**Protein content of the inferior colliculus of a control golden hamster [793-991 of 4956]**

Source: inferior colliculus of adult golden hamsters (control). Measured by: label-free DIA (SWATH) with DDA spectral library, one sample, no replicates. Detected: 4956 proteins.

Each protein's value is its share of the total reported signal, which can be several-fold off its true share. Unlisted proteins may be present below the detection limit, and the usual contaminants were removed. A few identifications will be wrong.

A0A3Q0CYR3: 94 ppm; A0A3Q0CI94: 94 ppm; RNA transcription, translation and transport factor protein (Rtraf): 94 ppm; A0A1U8BNT2: 93 ppm; A0A3Q0CXQ9: 93 ppm; Huntingtin-associated protein 1 isoform X1 (Hap1): 93 ppm; 26S proteasome regulatory subunit 6B (Psmc4): 93 ppm; AP-1 complex subunit mu-1 (Ap1m1): 93 ppm; Cell adhesion molecule 3 isoform X1 (Cadm3): 93 ppm; Glycine--tRNA ligase (Gars1): 92 ppm; A0A1U7QS24: 92 ppm; ATP synthase F(1) complex subunit epsilon, mitochondrial (Atp5f1e): 92 ppm.
A0A1U8BJA9: 92 ppm; A0A1U8BTW3: 92 ppm; Protein disulfide-isomerase (P4hb): 92 ppm; A0A3Q0D3Y9: 91 ppm; Saccharopine dehydrogenase-like oxidoreductase (Sccpdh): 91 ppm; A0A3Q0D427: 91 ppm; Proteasome subunit beta (Psmb1): 91 ppm; A0A3Q0CNP5: 91 ppm; A0A3Q0CUP9: 90 ppm; TAR DNA-binding protein 43 (LOC101833182): 90 ppm; Protein phosphatase 1F (Ppm1f): 90 ppm; Nuclear transport factor 2 (Nutf2): 90 ppm.
2,4-dienoyl-CoA reductase [(3E)-enoyl-CoA-producing], mitochondrial (Decr1): 90 ppm; NADH dehydrogenase [ubiquinone] 1 alpha subcomplex subunit 3 (Ndufa3): 90 ppm; Microtubule-associated protein (Map4): 90 ppm; Cytochrome c oxidase subunit 1 (COX1): 89 ppm; A0A1U7QQ99: 89 ppm; Transgelin (Tagln2): 88 ppm; MAGUK p55 subfamily member 2 isoform X2 (Mpp2): 88 ppm; Core histone macro-H2A (LOC101840911): 88 ppm; BTB/POZ domain-containing protein KCTD12 (Kctd12): 87 ppm; A0A3Q0CJU5: 87 ppm; Valacyclovir hydrolase (Bphl): 87 ppm; Rho-related GTP-binding protein RhoB (Rhob): 87 ppm.
ADP-ribosylation factor-like protein 8B (Arl8b): 87 ppm; Glial fibrillary acidic protein (Q62562): 86 ppm; A0A3Q0CZ20: 86 ppm; Phytanoyl-CoA hydroxylase-interacting protein (Phyhip): 86 ppm; 26S proteasome regulatory subunit 10B (Psmc6): 86 ppm; 26S proteasome regulatory subunit 8 (Psmc5): 86 ppm; Adenylosuccinate synthetase isozyme 1 (Adss1): 86 ppm; A0A1U8CCV8: 86 ppm; Lysosomal alpha-glucosidase (Gaa): 86 ppm; Enoyl-CoA delta isomerase 1, mitochondrial (Eci1): 86 ppm; Protein bassoon (Bsn): 85 ppm; Oxaloacetate tautomerase FAHD2A, mitochondrial (Fahd2a): 85 ppm.
Hsp90 co-chaperone Cdc37 (Cdc37): 85 ppm; A0A3Q0CMB3: 85 ppm; A0A3Q0CXQ5: 85 ppm; Cytoplasmic dynein 1 intermediate chain 1 (Dync1i1): 85 ppm; A0A3Q0D7G9: 85 ppm; Thimet oligopeptidase (Thop1): 85 ppm; Apoptosis-inducing factor 1, mitochondrial (Aifm1): 84 ppm; Dolichyl-diphosphooligosaccharide--protein glycosyltransferase subunit 2 (Rpn2): 84 ppm; A0A1U8CKE1: 84 ppm; Neutral cholesterol ester hydrolase 1 (Nceh1): 84 ppm; Caskin-1 (Caskin1): 84 ppm; Large ribosomal subunit protein eL30 (Rpl30): 83 ppm.
Cadherin-2 (Cdh2): 83 ppm; A0A1U7Q8F2: 83 ppm; COP9 signalosome complex subunit 5 (Cops5): 83 ppm; Chloride intracellular channel protein (Clic4): 83 ppm; Transporter (Slc6a17): 83 ppm; Heterogeneous nuclear ribonucleoprotein D0 (Hnrnpd): 83 ppm; A0A3Q0DAC7: 82 ppm; A0A3Q0D4M9: 82 ppm; 5'-nucleotidase (Nt5c3a): 82 ppm; A0A1U7Q9W9: 82 ppm; Large ribosomal subunit protein uL15 (Rpl27a): 82 ppm; Obg-like ATPase 1 (Ola1): 82 ppm.
A0A3Q0CGD7: 81 ppm; Peptidyl-prolyl cis-trans isomerase D (Ppid): 81 ppm; A0A3Q0CFS9: 81 ppm; EH domain-containing protein 1 (Ehd1): 81 ppm; Mannose-6-phosphate isomerase (Mpi): 81 ppm; Inositol-1-monophosphatase (Impa1): 80 ppm; CD166 antigen (Alcam): 80 ppm; Myotrophin (Mtpn): 80 ppm; Inositol-3-phosphate synthase 1 (Isyna1): 80 ppm; Small nuclear ribonucleoprotein Sm D3 (Snrpd3): 80 ppm; A0A3Q0CD83: 79 ppm; Guanine nucleotide-binding protein subunit gamma (Gng3): 79 ppm.
Neural cell adhesion molecule L1 (L1cam): 79 ppm; Unconventional myosin-XVIIIa isoform X27 (Myo18a): 79 ppm; long-chain-fatty-acid--CoA ligase (Acsl3): 79 ppm; A0A3Q0D152: 79 ppm; Phosphatidylinositol 4-kinase alpha (Pi4ka): 79 ppm; A0A3Q0CKF3: 78 ppm; Synapsin-3 isoform X1 (Syn3): 78 ppm; A0A1U7RD56: 78 ppm; Nuclear migration protein nudC (Nudc): 78 ppm; A0A3Q0D153: 78 ppm; V-type proton ATPase subunit S1 (Atp6ap1): 78 ppm; A0A1U8CKC1: 77 ppm.
A0A3Q0CVA9: 77 ppm; Pyridoxal phosphate homeostasis protein (Plpbp): 77 ppm; small monomeric GTPase (Hras): 77 ppm; Cell adhesion molecule 1 (Cadm1): 77 ppm; Phosphatidylinositol-3-phosphatase SAC1 (Sacm1l): 76 ppm; Cyclin-dependent kinase 5 (Cdk5): 76 ppm; A0A1U8CMU8: 76 ppm; SH3-containing GRB2-like protein 3-interacting protein 1 (Sgip1): 76 ppm; A0A3Q0CJ53: 76 ppm; 40S ribosomal protein S7 (LOC101835445): 76 ppm; OCIA domain-containing protein 1 (Ociad1): 76 ppm; A0A1U7QGE6: 76 ppm.
Dynein light intermediate chain (Dync1li1): 76 ppm; A0A3Q0D8C4: 76 ppm; ATP synthase membrane subunit K, mitochondrial (Atp5mk): 75 ppm; Galectin (Lgals1): 75 ppm; Large ribosomal subunit protein uL6 (Rpl9): 75 ppm; Trophoblast glycoprotein (Tpbg): 75 ppm; Non-POU domain-containing octamer-binding protein (Nono): 75 ppm; A0A3Q0D3Z8: 74 ppm; 26S proteasome non-ATPase regulatory subunit 6 (Psmd6): 74 ppm; 26S proteasome non-ATPase regulatory subunit 5 (Psmd5): 74 ppm; A0A1U8CSM3: 74 ppm; NADH dehydrogenase [ubiquinone] 1 beta subcomplex subunit 6 (Ndufb6): 74 ppm.
A0A3Q0D6H8: 74 ppm; Atlastin-1 (Atl1): 73 ppm; Cysteine and glycine-rich protein 1 (Csrp1): 73 ppm; A0A3Q0DGZ7: 73 ppm; A0A3Q0CHM4: 73 ppm; A0A3Q0D4J1: 73 ppm; A0A3Q0D7R2: 73 ppm; A0A3Q0DCZ1: 73 ppm; A0A1U8CWM5: 72 ppm; A0A1U7R6P4: 72 ppm; 40S ribosomal protein S21 (LOC101830140): 72 ppm; A0A1U7QB25: 72 ppm.
A0A3Q0DBL8: 72 ppm; A0A3Q0C9A0: 72 ppm; peptidylprolyl isomerase (Fkbp2): 72 ppm; Cadherin EGF LAG seven-pass G-type receptor 3 (Celsr3): 72 ppm; A0A3Q0D8U1: 72 ppm; Volume-regulated anion channel subunit LRRC8C (Lrrc8c): 72 ppm; Cell adhesion molecule 2 isoform X2 (Cadm2): 72 ppm; Malic enzyme (Me2): 72 ppm; Protein tweety homolog (Ttyh1): 72 ppm; Toll-interacting protein (LOC101832676): 72 ppm; Mitochondrial import receptor subunit TOM40 homolog (Tomm40): 71 ppm; A0A3Q0D7V9: 71 ppm.
A0A1U7QVD8: 71 ppm; Echinoderm microtubule-associated protein-like 2 isoform X1 (Eml2): 71 ppm; Endophilin-B2 (Sh3glb2): 71 ppm; Cytochrome b-c1 complex subunit 8 (LOC101822731): 71 ppm; Large ribosomal subunit protein eL22 (Rpl22): 71 ppm; A0A3Q0D4M8: 71 ppm; A0A1U7QQI9: 71 ppm; small monomeric GTPase (Rap1a): 70 ppm; Mitochondrial amidoxime reducing component 2 (Mtarc2): 70 ppm; A0A3Q0D356: 70 ppm; RNA-splicing ligase RtcB homolog (Rtcb): 70 ppm; AP-3 complex subunit delta-1 (Ap3d1): 70 ppm.
A0A3Q0D537: 70 ppm; cAMP-dependent protein kinase type I-alpha regulatory subunit (Prkar1a): 70 ppm; Transporter (Slc6a9): 70 ppm; Bifunctional epoxide hydrolase 2 (Ephx2): 70 ppm; Xaa-Pro aminopeptidase 1 (Xpnpep1): 69 ppm; A0A1U7QW59: 69 ppm; A0A3Q0D2N4: 69 ppm; 26S proteasome non-ATPase regulatory subunit 13 (Psmd13): 69 ppm; Major vault protein (LOC101833970): 69 ppm; Importin-9 isoform X1 (Ipo9): 69 ppm; Proteasome subunit beta (Psmb2): 69 ppm; Glutathione S-transferase (Gstm4): 69 ppm.
Potassium voltage-gated channel subfamily A member 1 (Kcna1): 69 ppm; Long-chain-fatty-acid--CoA ligase (Acsl1): 69 ppm; A0A1U8CGJ7: 68 ppm; A0A3Q0D1Q5: 68 ppm; Coatomer subunit beta (Copb1): 68 ppm; Enoyl-CoA hydratase domain-containing protein 2, mitochondrial isoform X1 (Echdc2): 68 ppm; Protein disulfide-isomerase A4 (Pdia4): 68 ppm; Catenin alpha-1 (Ctnna1): 68 ppm; Leucine-rich repeat LGI family member 3 (Lgi3): 68 ppm; A0A3Q0CMK8: 68 ppm; Nascent polypeptide-associated complex subunit alpha (LOC101829818): 67 ppm; Leukocyte surface antigen CD47 (LOC101836211): 67 ppm.
A0A3Q0CFX7: 67 ppm; NCK-interacting protein with SH3 domain (Nckipsd): 67 ppm; Protein phosphatase methylesterase 1 (Ppme1): 67 ppm; Small ribosomal subunit protein eS19 (Rps19): 67 ppm; N-acyl-aliphatic-L-amino acid amidohydrolase (Acy1): 67 ppm; A0A1U7QN73: 67 ppm; A0A1U8CHE2: 67 ppm; A0A1U7R5U0: 67 ppm; Acyl-coenzyme A thioesterase 9, mitochondrial isoform X4 (Acot9): 67 ppm; Tubulin-specific chaperone A (Tbca): 67 ppm; Large ribosomal subunit protein uL18 (Rpl5): 67 ppm; COP9 signalosome complex subunit 7a (Cops7a): 66 ppm.
A0A3Q0CLE6: 66 ppm; Ras-related protein Rab-3 (Rab3d): 66 ppm; A0A3Q0CL81: 66 ppm; Protein transport protein Sec31A (Sec31a): 66 ppm; Acetyl-coenzyme A synthetase (Acss1): 66 ppm; A0A3Q0CN01: 66 ppm; ELAV-like protein (Elavl2): 66 ppm.